== COX6B1 (Cytochrome c oxidase subunit 6B1), Macaca mulatta [Q53CG4] ==

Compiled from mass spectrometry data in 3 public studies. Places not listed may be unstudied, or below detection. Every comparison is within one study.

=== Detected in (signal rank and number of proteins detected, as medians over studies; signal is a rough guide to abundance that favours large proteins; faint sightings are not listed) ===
heart — no. 70 of 3300 (1 study)
superior temporal gyrus — no. 120 of 6000 (1 study)
kidney — no. 140 of 5900 (1 study)
hypothalamus — no. 160 of 6100 (1 study)
supramarginal gyrus — no. 160 of 6200 (1 study)
frontal pole — no. 160 of 6000 (1 study)
hippocampus — no. 160 of 5800 (1 study)
thymus — no. 180 of 6800 (1 study)
duodenum — no. 220 of 5900 (1 study)
adrenal gland — no. 290 of 7100 (1 study)
pancreas — no. 270 of 5300 (1 study)
stomach — no. 320 of 6600 (1 study)
liver — no. 350 of 4900 (1 study)
pituitary gland — no. 430 of 7200 (1 study)
thyroid gland — no. 360 of 5000 (1 study)
ileocecum — no. 400 of 5300 (1 study)
skin of back — no. 460 of 5300 (1 study)
facial skin — no. 390 of 3400 (1 study)
fallopian tube — no. 540 of 6400 (1 study)
spleen — no. 650 of 6400 (1 study)
carotid artery — no. 640 of 4500 (1 study)
lung — no. 760 of 6200 (1 study)
aortic arch — no. 800 of 4800 (1 study)
ovary — no. 800 of 4400 (1 study)
primary visual cortex — no. 800 of 1200 (1 study)

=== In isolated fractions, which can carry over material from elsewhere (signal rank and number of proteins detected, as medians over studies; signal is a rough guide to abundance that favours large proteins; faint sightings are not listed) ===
prefrontal cortex, heat-stable fraction — no. 150 of 1200 (1 study)